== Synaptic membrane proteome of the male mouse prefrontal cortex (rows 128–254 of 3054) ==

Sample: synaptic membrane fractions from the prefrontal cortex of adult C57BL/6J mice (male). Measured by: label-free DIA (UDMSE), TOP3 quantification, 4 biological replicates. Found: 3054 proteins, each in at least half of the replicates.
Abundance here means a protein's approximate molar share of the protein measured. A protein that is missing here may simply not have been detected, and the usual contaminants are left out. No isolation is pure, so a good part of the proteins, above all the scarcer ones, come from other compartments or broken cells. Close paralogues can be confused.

  Ndufa10 NADH dehydrogenase [ubiquinone] 1 alpha subcomplex subunit 10, mitochondrial  0.15%, usual location: mitochondrion
  Gap43 Neuromodulin  0.15%, usual location: cell membrane and cell projection
  Ndufb11 NADH dehydrogenase [ubiquinone] 1 beta subcomplex subunit 11, mitochondrial  0.15%, usual location: mitochondrion
  Glul Glutamine synthetase  0.15%, usual location: cytoplasm and cytosol
  Cltc Clathrin heavy chain 1  0.15%, usual location: cytoplasmic vesicle membrane and membrane
  Tubb2a Tubulin beta-2A chain  0.15%, usual location: cytoplasm and cytoskeleton
  Lsamp Limbic system-associated membrane protein  0.15%, usual location: cell membrane
  Nefl Neurofilament light polypeptide  0.15%, usual location: cell projection and axon
  Stx1a Syntaxin-1A  0.15%, usual location: cytoplasmic vesicle and secretory vesicle
  Phb1 Prohibitin 1  0.14%, usual location: mitochondrion and nucleus
  Hspa5 Endoplasmic reticulum chaperone BiP  0.14%, usual location: endoplasmic reticulum and melanosome
  Ndufa7 NADH dehydrogenase [ubiquinone] 1 alpha subcomplex subunit 7  0.14%, usual location: mitochondrion
  Ndufb4 NADH dehydrogenase [ubiquinone] 1 beta subcomplex subunit 4  0.14%, usual location: mitochondrion
  Septin5 Septin-5  0.14%, usual location: cytoplasm and cytoskeleton
  Atp5f1e ATP synthase F(1) complex subunit epsilon, mitochondrial  0.14%, usual location: mitochondrion
  Camk2g Calcium/calmodulin-dependent protein kinase type II subunit gamma  0.14%, usual location: sarcoplasmic reticulum membrane
  Hspa9 Stress-70 protein, mitochondrial  0.14%, usual location: mitochondrion and nucleus
  Synpo Synaptopodin  0.14%, usual location: cytoplasm and cytoskeleton
  Atp6v0d1 V-type proton ATPase subunit d 1  0.14%, usual location: membrane and lysosome
  Anks1b Ankyrin repeat and sterile alpha motif domain-containing protein 1B  0.14%, usual location: cytoplasm and nucleus
  Plec Plectin  0.14%, usual location: cytoplasm and cytoskeleton
  Ap2a2 AP-2 complex subunit alpha-2  0.14%, usual location: cell membrane and membrane
  Eno2 Gamma-enolase  0.14%, usual location: cytoplasm and cell membrane
  Mapt Microtubule-associated protein tau  0.14%, usual location: cytoplasm and cytosol
  Sh3gl2 Endophilin-A1  0.13%, usual location: cytoplasm and membrane
  Bsn Protein bassoon  0.13%, usual location: cytoplasm and presynaptic active zone
  Zzef1 Zinc finger ZZ-type and EF-hand domain-containing protein 1  0.13%
  Ogdh 2-oxoglutarate dehydrogenase complex component E1  0.13%, usual location: mitochondrion and nucleus
  Ctnnb1 Catenin beta-1  0.13%, usual location: cytoplasm and nucleus
  Gria2 Glutamate receptor 2  0.13%, usual location: cell membrane and postsynaptic cell membrane
  Cox5a Cytochrome c oxidase subunit 5A, mitochondrial  0.13%, usual location: mitochondrion
  Slc3a2 Amino acid transporter heavy chain SLC3A2  0.13%, usual location: apical cell membrane and cell membrane
  Negr1 Neuronal growth regulator 1  0.13%, usual location: cell membrane
  Camk2d Calcium/calmodulin-dependent protein kinase type II subunit delta  0.13%, usual location: cell membrane and sarcolemma
  Fh Fumarate hydratase, mitochondrial  0.13%, usual location: mitochondrion and cytoplasm
  Sfxn1 Sideroflexin-1  0.13%, usual location: mitochondrion
  Actn1 Alpha-actinin-1  0.13%, usual location: cytoplasm and cytoskeleton
  Tubb3 Tubulin beta-3 chain  0.13%, usual location: cytoplasm and cytoskeleton
  Atp6v1h V-type proton ATPase subunit H  0.13%, usual location: cytoplasmic vesicle and clathrin-coated vesicle membrane
  H4c1 Histone H4  0.13%, usual location: nucleus and chromosome
  Gng2 Guanine nucleotide-binding protein G(I)/G(S)/G(O) subunit gamma-2  0.13%, usual location: cell membrane
  Prkcg Protein kinase C gamma type  0.13%, usual location: cytoplasm and perinuclear region
  Suclg1 Succinate--CoA ligase [ADP/GDP-forming] subunit alpha, mitochondrial  0.13%, usual location: mitochondrion
  Map2 Microtubule-associated protein 2  0.13%, usual location: cytoplasm and cytoskeleton
  Tubb4a Tubulin beta-4A chain  0.13%, usual location: cytoplasm and cytoskeleton
  Ndufc2 NADH dehydrogenase [ubiquinone] 1 subunit C2  0.12%, usual location: mitochondrion
  Mff Mitochondrial fission factor  0.12%, usual location: mitochondrion and peroxisome
  Tomm20 Mitochondrial import receptor subunit TOM20 homolog  0.12%, usual location: mitochondrion
  Slc12a5 Solute carrier family 12 member 5  0.12%, usual location: cell membrane and cell projection
  Eef1a1 Elongation factor 1-alpha 1  0.12%, usual location: cytoplasm and nucleus
  Rac1 Ras-related C3 botulinum toxin substrate 1  0.12%, usual location: cell membrane and melanosome
  Rtn1 Reticulon-1  0.12%, usual location: endoplasmic reticulum and Golgi
  Nfasc Neurofascin  0.12%, usual location: cell membrane
  Sdhb Succinate dehydrogenase [ubiquinone] iron-sulfur subunit, mitochondrial  0.12%, usual location: mitochondrion
  Calr Calreticulin  0.12%, usual location: endoplasmic reticulum and cytoplasm
  Aldoc Fructose-bisphosphate aldolase C  0.12%
  Tuba1a Tubulin alpha-1A chain  0.12%, usual location: cytoplasm and cytoskeleton
  Rab7a Ras-related protein Rab-7a  0.12%, usual location: cytoplasmic vesicle and phagosome membrane
  Slc8a2 Sodium/calcium exchanger 2  0.12%, usual location: cell membrane and basolateral cell membrane
  Ndufa8 NADH dehydrogenase [ubiquinone] 1 alpha subcomplex subunit 8  0.12%, usual location: mitochondrion
  Grin2b Glutamate receptor ionotropic, NMDA 2B  0.12%, usual location: cell membrane and postsynaptic cell membrane
  Dlg2 Disks large homolog 2  0.12%, usual location: cell membrane and postsynaptic density
  Erc2 ERC protein 2  0.12%, usual location: cytoplasm and synapse
  Ctnna2 Catenin alpha-2  0.11%, usual location: cell membrane and cytoplasm
  Gnai1 Guanine nucleotide-binding protein G(i) subunit alpha-1  0.11%, usual location: nucleus and cytoplasm
  Pclo Protein piccolo  0.11%, usual location: presynaptic active zone
  H2bc4 Histone H2B type 1-C/E/G  0.11%, usual location: nucleus and chromosome
  Mdh1 Malate dehydrogenase, cytoplasmic  0.11%, usual location: cytoplasm and cytosol
  L1cam Neural cell adhesion molecule L1  0.11%, usual location: cell membrane and cell projection
  Map6 Microtubule-associated protein 6  0.11%, usual location: cytoplasm and cytoskeleton
  Sv2a Synaptic vesicle glycoprotein 2A  0.11%, usual location: presynapse and cytoplasmic vesicle
  Prrt2 Proline-rich transmembrane protein 2  0.11%, usual location: cell membrane and presynaptic cell membrane
  Mtarc2 Mitochondrial amidoxime reducing component 2  0.11%, usual location: mitochondrion and peroxisome
  Cftr Cystic fibrosis transmembrane conductance regulator  0.11%, usual location: apical cell membrane and early endosome membrane
  Atp5me ATP synthase F(0) complex subunit e, mitochondrial  0.11%, usual location: mitochondrion
  Med12 Mediator of RNA polymerase II transcription subunit 12  0.11%, usual location: nucleus
  Iqsec1 IQ motif and SEC7 domain-containing protein 1  0.11%, usual location: cytoplasm and nucleus
  Septin7 Septin-7  0.11%, usual location: cytoplasm and chromosome
  Map1b Microtubule-associated protein 1B  0.11%, usual location: cytoplasm and cytoskeleton
  Rab1a Ras-related protein Rab-1A  0.11%, usual location: Golgi and endoplasmic reticulum
  Aldh5a1 Succinate-semialdehyde dehydrogenase, mitochondrial  0.11%, usual location: mitochondrion
  Tnr Tenascin-R  0.11%, usual location: secreted and extracellular space
  Gdi1 Rab GDP dissociation inhibitor alpha  0.11%, usual location: cytoplasm and Golgi
  Dynll2 Dynein light chain 2, cytoplasmic  0.11%, usual location: cytoplasm and cytoskeleton
  Tubb2b Tubulin beta-2B chain  0.11%, usual location: cytoplasm and cytoskeleton
  Pdhx Pyruvate dehydrogenase protein X component, mitochondrial  0.11%, usual location: mitochondrion
  Shank1 SH3 and multiple ankyrin repeat domains protein 1  0.11%, usual location: cytoplasm and synapse
  Syne1 Nesprin-1  0.11%, usual location: nucleus and cytoplasm
  Map1a Microtubule-associated protein 1A  0.11%, usual location: cytoplasm and cytoskeleton
  Dynll1 Dynein light chain 1, cytoplasmic  0.11%, usual location: cytoplasm and cytoskeleton
  Tubb4b Tubulin beta-4B chain  0.11%, usual location: cytoplasm and cytoskeleton
  Pi4ka Phosphatidylinositol 4-kinase alpha  0.11%, usual location: cytoplasm and cell membrane
  Uqcrh Cytochrome b-c1 complex subunit 6, mitochondrial  0.1%, usual location: mitochondrion
  Nckap1 Nck-associated protein 1  0.1%, usual location: cell membrane and cell projection
  Canx Calnexin  0.1%, usual location: endoplasmic reticulum and mitochondrion
  Smpd3 Sphingomyelin phosphodiesterase 3  0.1%, usual location: Golgi and cell membrane
  Cadm2 Cell adhesion molecule 2  0.1%, usual location: cell membrane and synapse
  Tasor2 Protein TASOR 2  0.1%
  Abat 4-aminobutyrate aminotransferase, mitochondrial  0.1%, usual location: mitochondrion
  Tcp1 T-complex protein 1 subunit alpha  0.1%, usual location: cytoplasm and cytosol
  Maoa Amine oxidase [flavin-containing] A  0.1%, usual location: mitochondrion
  Cisd1 CDGSH iron-sulfur domain-containing protein 1  0.1%, usual location: mitochondrion
  Hadha Trifunctional enzyme subunit alpha, mitochondrial  0.1%, usual location: mitochondrion
  Napb Beta-soluble NSF attachment protein  0.1%, usual location: membrane
  Ppp2r1a Serine/threonine-protein phosphatase 2A 65 kDa regulatory subunit A alpha isoform  0.1%, usual location: cytoplasm and nucleus
  Alb Albumin  0.1%, usual location: secreted
  Xirp2 Xin actin-binding repeat-containing protein 2  0.1%, usual location: cell junction
  Camsap2 Calmodulin-regulated spectrin-associated protein 2  0.1%, usual location: cytoplasm and cytoskeleton
  Ppp2r2a Serine/threonine-protein phosphatase 2A 55 kDa regulatory subunit B alpha isoform  0.1%
  Ntm Neurotrimin  0.1%, usual location: cell membrane
  Cacna2d1 Voltage-dependent calcium channel subunit alpha-2/delta-1  0.099%, usual location: membrane and cell membrane
  Mtnd4 NADH-ubiquinone oxidoreductase chain 4  0.099%, usual location: mitochondrion
  Shank2 SH3 and multiple ankyrin repeat domains protein 2  0.099%, usual location: apical cell membrane and cytoplasm
  Pdia3 Protein disulfide-isomerase A3  0.098%, usual location: endoplasmic reticulum and melanosome
  Dpp6 A-type potassium channel modulatory protein DPP6  0.098%, usual location: cell membrane
  Rtn4 Reticulon-4  0.098%, usual location: endoplasmic reticulum and cell membrane
  Septin8 Septin-8  0.098%, usual location: cytoplasm and cytoskeleton
  Alcam CD166 antigen  0.098%, usual location: cell membrane and cell projection
  Rab10 Ras-related protein Rab-10  0.097%, usual location: cytoplasmic vesicle membrane and Golgi
  Slc17a7 Vesicular glutamate transporter 1  0.097%, usual location: cytoplasmic vesicle and secretory vesicle
  Rhob Rho-related GTP-binding protein RhoB  0.096%, usual location: late endosome membrane and cell membrane
  Ap2m1 AP-2 complex subunit mu  0.096%, usual location: cell membrane and membrane
  Lrpprc Leucine-rich PPR motif-containing protein, mitochondrial  0.095%, usual location: mitochondrion and nucleus
  Atp2b4 Plasma membrane calcium-transporting ATPase 4  0.095%, usual location: membrane and cell projection
  Zfhx4 Zinc finger homeobox protein 4  0.094%, usual location: nucleus
  Tppp Tubulin polymerization-promoting protein  0.094%, usual location: Golgi and cytoplasm
  Iqsec2 IQ motif and SEC7 domain-containing protein 2  0.094%, usual location: cytoplasm